## rps6.S – 40S ribosomal protein S6, Xenopus laevis [A0A974DTQ5]

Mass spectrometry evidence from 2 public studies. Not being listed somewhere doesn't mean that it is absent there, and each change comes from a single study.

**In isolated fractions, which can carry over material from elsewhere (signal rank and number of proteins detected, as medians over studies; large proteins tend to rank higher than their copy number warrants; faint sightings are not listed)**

D11 blastomere, aspirated subcellular portion  rank 170 of 1200 (1 study)

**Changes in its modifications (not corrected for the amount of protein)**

S235 phosphorylation (A0A974DTQ5): progesterone-matured Xenopus laevis oocytes injected with HA-TRIM21 mRNA; Gwl depletion vs control antibody, at germinal vesicle breakdown: 3.5-fold higher (n=5)
S236 phosphorylation (A0A974DTQ5): progesterone-matured Xenopus laevis oocytes injected with HA-TRIM21 mRNA; Gwl depletion vs control antibody, at germinal vesicle breakdown: 3.9-fold higher (n=5)
S240 phosphorylation (A0A974DTQ5): progesterone-matured Xenopus laevis oocytes injected with HA-TRIM21 mRNA; Gwl depletion vs control antibody, at germinal vesicle breakdown: 4.8-fold higher (n=5)
S240 phosphorylation (A0A974DTQ5): progesterone-matured Xenopus laevis oocytes injected with HA-TRIM21 mRNA; Gwl depletion vs control antibody, 4 h after germinal vesicle breakdown: 3.5-fold higher (n=5)
S244 phosphorylation (A0A974DTQ5): progesterone-matured Xenopus laevis oocytes injected with HA-TRIM21 mRNA; Gwl depletion vs control antibody, at germinal vesicle breakdown: quantified only in Gwl-depleted GVBD (n=5)
S246 phosphorylation (A0A974DTQ5): progesterone-matured Xenopus laevis oocytes injected with HA-TRIM21 mRNA; Gwl depletion vs control antibody, at germinal vesicle breakdown: quantified only in Gwl-depleted GVBD (n=5)
T241 phosphorylation (A0A974DTQ5): progesterone-matured Xenopus laevis oocytes injected with HA-TRIM21 mRNA; Gwl depletion vs control antibody, at germinal vesicle breakdown: quantified only in Gwl-depleted GVBD (n=5)